## Neurospora crassa nop-16, Nucleolar protein 16

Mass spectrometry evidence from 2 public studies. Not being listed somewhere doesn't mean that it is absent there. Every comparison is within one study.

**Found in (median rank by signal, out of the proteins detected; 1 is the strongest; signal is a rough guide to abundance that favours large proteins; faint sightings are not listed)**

- cultured cells	rank 1400 of 2800 (1 study)
- mycelium	rank 1900 of 3600 (1 study)
- conidia	rank 2000 of 3600 (1 study)